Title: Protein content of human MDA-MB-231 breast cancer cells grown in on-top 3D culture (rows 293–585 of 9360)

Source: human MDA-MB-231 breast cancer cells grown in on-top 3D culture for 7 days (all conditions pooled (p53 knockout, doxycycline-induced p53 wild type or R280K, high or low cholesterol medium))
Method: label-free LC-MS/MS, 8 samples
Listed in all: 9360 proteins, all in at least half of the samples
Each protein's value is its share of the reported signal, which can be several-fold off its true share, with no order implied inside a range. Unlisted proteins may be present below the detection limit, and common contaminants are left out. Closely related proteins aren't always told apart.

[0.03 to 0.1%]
symbol	protein
ABCF1	ATP-binding cassette sub-family F member 1
ACOT7	Cytosolic acyl coenzyme A thioester hydrolase
ACOT9	Acyl-coenzyme A thioesterase 9, mitochondrial
ACSL3	Fatty acid CoA ligase Acsl3
ACSL4	Long-chain-fatty-acid--CoA ligase 4
AGRN	Agrin
AK2	Adenylate kinase 2, mitochondrial
ALDH18A1	Delta-1-pyrroline-5-carboxylate synthase
ALDH2	Aldehyde dehydrogenase, mitochondrial
ALDH7A1	Alpha-aminoadipic semialdehyde dehydrogenase
ALOX15B	Polyunsaturated fatty acid lipoxygenase ALOX15B
ANXA11	Annexin A11
AP2A1	AP-2 complex subunit alpha-1
AP2B1	AP-2 complex subunit beta
APEX1	DNA repair nuclease/redox regulator APEX1
ARCN1	Coatomer subunit delta
ARHGDIA	Rho GDP-dissociation inhibitor 1
ARPC2	Actin-related protein 2/3 complex subunit 2
ASPH	Aspartyl/asparaginyl beta-hydroxylase
ATIC	Bifunctional purine biosynthesis protein ATIC
ATL3	Atlastin-3
ATP2A2	Sarcoplasmic/endoplasmic reticulum calcium ATPase 2
ATP5F1C	ATP synthase F(1) complex subunit gamma, mitochondrial
ATP5PB	ATP synthase peripheral stalk subunit b, mitochondrial
ATP5PD	ATP synthase peripheral stalk subunit d, mitochondrial
BANF1	Barrier-to-autointegration factor
CAD	Multifunctional protein CAD
CALM1	Calmodulin-1
CAND1	Cullin-associated NEDD8-dissociated protein 1
CAPG	Macrophage-capping protein
CAPN1	Calpain-1 catalytic subunit
CAPNS1	Calpain small subunit 1
CAPZB	F-actin-capping protein subunit beta
CAV1	Caveolin-1
CCN1	CCN family member 1
CCT7	T-complex protein 1 subunit eta
CDC42	Cell division control protein 42 homolog
CHD4	Chromodomain-helicase-DNA-binding protein 4
CKAP5	Cytoskeleton-associated protein 5
CNN3	Calponin-3
COL4A1	Collagen alpha-1(IV) chain
COLGALT1	Procollagen galactosyltransferase 1
COPB2	Coatomer subunit beta'
COPG1	Coatomer subunit gamma-1
COX5B	Cytochrome c oxidase subunit 5B, mitochondrial
CPNE1	Copine-1
CPOX	Oxygen-dependent coproporphyrinogen-III oxidase, mitochondrial
CPT1A	Carnitine O-palmitoyltransferase 1, liver isoform
CSTB	Cystatin-B
CTSZ	Cathepsin Z
CTTN	Src substrate cortactin
DBI	Acyl-CoA-binding protein
DDX1	ATP-dependent RNA helicase DDX1
DDX17	Probable ATP-dependent RNA helicase DDX17
DDX39B	Spliceosome RNA helicase DDX39B
DDX46	Probable ATP-dependent RNA helicase DDX46
DEK	Protein DEK
DHCR7	7-dehydrocholesterol reductase
DHX15	ATP-dependent RNA helicase DHX15
DKC1	H/ACA ribonucleoprotein complex subunit DKC1
DLD	Dihydrolipoyl dehydrogenase, mitochondrial
DSTN	Destrin
ECH1	Delta(3,5)-Delta(2,4)-dienoyl-CoA isomerase, mitochondrial
ECHS1	Enoyl-CoA hydratase, mitochondrial
EEA1	Early endosome antigen 1
EHD1	EH domain-containing protein 1
EIF2S1	Eukaryotic translation initiation factor 2 subunit 1
EIF2S2	Eukaryotic translation initiation factor 2 subunit 2
EIF2S3	Eukaryotic translation initiation factor 2 subunit 3
EIF3B	Eukaryotic translation initiation factor 3 subunit B
EIF3C	Eukaryotic translation initiation factor 3 subunit C
EIF3E	Eukaryotic translation initiation factor 3 subunit E
EIF3L	Eukaryotic translation initiation factor 3 subunit L
EIF4A3	Eukaryotic initiation factor 4A-III
EIF4G1	Eukaryotic translation initiation factor 4 gamma 1
EIF5B	Eukaryotic translation initiation factor 5B
EIF6	Eukaryotic translation initiation factor 6
ELAVL1	ELAV-like protein 1
EMD	Emerin
ERAP1	Endoplasmic reticulum aminopeptidase 1
ERO1A	ERO1-like protein alpha
ERP29	Endoplasmic reticulum resident protein 29
ESYT1	Extended synaptotagmin-1
ESYT2	Extended synaptotagmin-2
EZR	Ezrin
FAH	Fumarylacetoacetase
FAM3C	Protein FAM3C
FBL	rRNA 2'-O-methyltransferase fibrillarin
FDPS	Farnesyl pyrophosphate synthase
FKBP2	Peptidyl-prolyl cis-trans isomerase FKBP2
FLNC	Filamin-C
FLOT1	Flotillin-1
FLOT2	Flotillin-2
FUBP1	Far upstream element-binding protein 1
FUCA1	Tissue alpha-L-fucosidase
G3BP1	Ras GTPase-activating protein-binding protein 1
GARS1	Glycine--tRNA ligase
GART	Trifunctional purine biosynthetic protein adenosine-3
GCLC	Glutamate--cysteine ligase catalytic subunit
GOT2	Aspartate aminotransferase, mitochondrial
GTF2I	General transcription factor II-I
GTPBP4	GTP-binding protein 4
HADH	Hydroxyacyl-coenzyme A dehydrogenase, mitochondrial
HDGF	Hepatoma-derived growth factor
HDLBP	Vigilin
HEXB	Beta-hexosaminidase subunit beta
HMGB1	High mobility group protein B1
HNRNPDL	Heterogeneous nuclear ribonucleoprotein D-like
HNRNPF	Heterogeneous nuclear ribonucleoprotein F
HNRNPUL1	Heterogeneous nuclear ribonucleoprotein U-like protein 1
HP1BP3	Heterochromatin protein 1-binding protein 3
HPCAL1	Hippocalcin-like protein 1
HSD17B12	Very-long-chain 3-oxoacyl-CoA reductase
HSPA6	Heat shock 70 kDa protein 6
HSPB1	Heat shock protein beta-1
HTRA1	Serine protease HTRA1
HUWE1	E3 ubiquitin-protein ligase HUWE1
IDH1	Isocitrate dehydrogenase [NADP] cytoplasmic
IDH3A	Isocitrate dehydrogenase [NAD] subunit alpha, mitochondrial
IMPDH2	Inosine-5'-monophosphate dehydrogenase 2
IPO7	Importin-7
ITGA2	Integrin alpha-2
ITGB4	Integrin beta-4
KHDRBS1	KH domain-containing, RNA-binding, signal transduction-associated protein 1
KTN1	Kinectin
LAMA5	Laminin subunit alpha-5
LAMP2	Lysosome-associated membrane glycoprotein 2
LAP3	Cytosol aminopeptidase
LASP1	LIM and SH3 domain protein 1
LDHB	L-lactate dehydrogenase B chain
LETM1	Mitochondrial proton/calcium exchanger protein
LONP1	Lon protease homolog, mitochondrial
LSS	Lanosterol synthase
MACF1	Microtubule-actin cross-linking factor 1, isoforms 1/2/3/4/5
MCM5	DNA replication licensing factor MCM5
MCM6	DNA replication licensing factor MCM6
MCM7	DNA replication licensing factor MCM7
MDH1	Malate dehydrogenase, cytoplasmic
MOGS	Mannosyl-oligosaccharide glucosidase
MRPL12	Large ribosomal subunit protein bL12m
MTDH	Protein LYRIC
MTHFD1	C-1-tetrahydrofolate synthase, cytoplasmic
MYBBP1A	Myb-binding protein 1A
MYO1C	Unconventional myosin-Ic
NAP1L1	Nucleosome assembly protein 1-like 1
NARS1	Asparagine--tRNA ligase, cytoplasmic
NASP	Nuclear autoantigenic sperm protein
NAT10	RNA cytidine acetyltransferase
NIBAN2	Protein Niban 2
NME1	Nucleoside diphosphate kinase A
NNMT	Nicotinamide N-methyltransferase
NOMO2	BOS complex subunit NOMO2
NOP2	28S rRNA (cytosine(4447)-C(5))-methyltransferase
NOP58	Nucleolar protein 58
NSDHL	Sterol-4-alpha-carboxylate 3-dehydrogenase, decarboxylating
NSUN2	RNA cytosine C(5)-methyltransferase NSUN2
NUCB1	Nucleobindin-1
NUMA1	Nuclear mitotic apparatus protein 1
NUP155	Nuclear pore complex protein Nup155
NUP93	Nuclear pore complex protein Nup93
NUP98	Nuclear pore complex protein Nup98-Nup96
OAT	Ornithine aminotransferase, mitochondrial
OGDH	2-oxoglutarate dehydrogenase complex component E1
OLA1	Obg-like ATPase 1
OPA1	Dynamin-like GTPase OPA1, mitochondrial
PALLD	Palladin
PCBP1	Poly(rC)-binding protein 1
PCBP2	Poly(rC)-binding protein 2
PCNA	Proliferating cell nuclear antigen
PDCD6IP	Programmed cell death 6-interacting protein
PDHB	Pyruvate dehydrogenase E1 component subunit beta, mitochondrial
PDLIM1	PDZ and LIM domain protein 1
PGAM1	Phosphoglycerate mutase 1
PGD	6-phosphogluconate dehydrogenase, decarboxylating
PGM1	Phosphoglucomutase-1
PGRMC2	Membrane-associated progesterone receptor component 2
PITRM1	Presequence protease, mitochondrial
PLOD1	Procollagen-lysine,2-oxoglutarate 5-dioxygenase 1
PPA1	Inorganic pyrophosphatase
PPA2	Inorganic pyrophosphatase 2, mitochondrial
PPIF	Peptidyl-prolyl cis-trans isomerase F, mitochondrial
PRDX4	Peroxiredoxin-4
PRDX5	Peroxiredoxin-5, mitochondrial
PRPF19	Pre-mRNA-processing factor 19
PSAP	Prosaposin
PSMA4	Proteasome subunit alpha type-4
PSMA5	Proteasome subunit alpha type-5
PSMA6	Proteasome subunit alpha type-6
PSMA7	Proteasome subunit alpha type-7
PSMB1	Proteasome subunit beta type-1
PSMB2	Proteasome subunit beta type-2
PSMC1	26S proteasome regulatory subunit 4
PSMC2	26S proteasome regulatory subunit 7
PSMC3	26S proteasome regulatory subunit 6A
PSMC5	26S proteasome regulatory subunit 8
PSMC6	26S proteasome regulatory subunit 10B
PSMD1	26S proteasome non-ATPase regulatory subunit 1
PSMD2	26S proteasome non-ATPase regulatory subunit 2
PSMD6	26S proteasome non-ATPase regulatory subunit 6
PSME1	Proteasome activator complex subunit 1
PSME2	Proteasome activator complex subunit 2
PTPN1	Tyrosine-protein phosphatase non-receptor type 1
PYGB	Glycogen phosphorylase, brain form
QARS1	Glutamine--tRNA ligase
RAD50	DNA repair protein RAD50
RALY	RNA-binding protein Raly
RANBP2	E3 SUMO-protein ligase RanBP2
RBM14	RNA-binding protein 14
RBM25	RNA-binding protein 25
RBM3	RNA-binding protein 3
REEP5	Receptor expression-enhancing protein 5
RNH1	Ribonuclease inhibitor
RPL12	Large ribosomal subunit protein uL11
RPL18A	Large ribosomal subunit protein eL20
RPL21	Large ribosomal subunit protein eL21
RPL23	Large ribosomal subunit protein uL14
RPL23A	Large ribosomal subunit protein uL23
RPL3	Large ribosomal subunit protein uL3
RPL9	Large ribosomal subunit protein uL6
RPS13	Small ribosomal subunit protein uS15
RPS15A	Small ribosomal subunit protein uS8
RPS17	Small ribosomal subunit protein eS17
RPS19	Small ribosomal subunit protein eS19
RPS23	Small ribosomal subunit protein uS12
RPS25	Small ribosomal subunit protein eS25
RPS4X	Small ribosomal subunit protein eS4, X isoform
RPS6	Small ribosomal subunit protein eS6
RPS8	Small ribosomal subunit protein eS8
RSL1D1	Ribosomal L1 domain-containing protein 1
RUVBL1	RuvB-like 1
RUVBL2	RuvB-like 2
S100A10	Protein S100-A10
SCP2	Sterol carrier protein 2
SEC23A	Protein transport protein Sec23A
SEPTIN9	Septin-9
SERPINB1	Leukocyte elastase inhibitor
SERPINB6	Serpin B6
SERPINE1	Plasminogen activator inhibitor 1
SF3A1	Splicing factor 3A subunit 1
SFN	14-3-3 protein sigma
SLC25A1	Tricarboxylate transport protein, mitochondrial
SLC25A6	ADP/ATP translocase 3
SMC1A	Structural maintenance of chromosomes protein 1A
SMC3	Structural maintenance of chromosomes protein 3
SNRNP70	U1 small nuclear ribonucleoprotein 70 kDa
SNRPA1	U2 small nuclear ribonucleoprotein A'
SNRPD2	Small nuclear ribonucleoprotein Sm D2
SNRPE	Small nuclear ribonucleoprotein E
SOD2	Superoxide dismutase [Mn], mitochondrial
SRRM2	Serine/arginine repetitive matrix protein 2
SRSF3	Serine/arginine-rich splicing factor 3
SRSF7	Serine/arginine-rich splicing factor 7
SRSF9	Serine/arginine-rich splicing factor 9
SSBP1	Single-stranded DNA-binding protein, mitochondrial
SSR4	Translocon-associated protein subunit delta
SSRP1	FACT complex subunit SSRP1
STAT1	Signal transducer and activator of transcription 1-alpha/beta
STT3A	Dolichyl-diphosphooligosaccharide--protein glycosyltransferase subunit STT3A
SUPT16H	FACT complex subunit SPT16
SYNCRIP	Heterogeneous nuclear ribonucleoprotein Q
SYPL1	Synaptophysin-like protein 1
TARS1	Threonine--tRNA ligase 1, cytoplasmic
TBCA	Tubulin-specific chaperone A
THRAP3	Thyroid hormone receptor-associated protein 3
TIMM44	Mitochondrial import inner membrane translocase subunit TIM44
TLR2	Toll-like receptor 2
TM9SF3	Transmembrane 9 superfamily member 3
TMEM43	Transmembrane protein 43
TMPO	Lamina-associated polypeptide 2, isoform alpha
TMX1	Thioredoxin-related transmembrane protein 1
TNPO1	Transportin-1
TOP1	DNA topoisomerase 1
TPM3	Tropomyosin alpha-3 chain
TRAP1	Heat shock protein 75 kDa, mitochondrial
TRIM28	Transcription intermediary factor 1-beta
TST	Thiosulfate sulfurtransferase
TUBB	Tubulin beta chain
TUBB4B	Tubulin beta-4B chain
U2AF2	Splicing factor U2AF 65 kDa subunit
UBR4	E3 ubiquitin-protein ligase UBR4
UPF1	Regulator of nonsense transcripts 1
UQCRC1	Cytochrome b-c1 complex subunit 1, mitochondrial
UQCRC2	Cytochrome b-c1 complex subunit 2, mitochondrial
USO1	General vesicular transport factor p115
USP14	Ubiquitin carboxyl-terminal hydrolase 14
UTRN	Utrophin
VAPA	Vesicle-associated membrane protein-associated protein A
VAT1	Synaptic vesicle membrane protein VAT-1 homolog
VDAC3	Non-selective voltage-gated ion channel VDAC3
VPS35	Vacuolar protein sorting-associated protein 35
XPO1	Exportin-1
YARS1	Tyrosine--tRNA ligase, cytoplasmic
YWHAQ	14-3-3 protein theta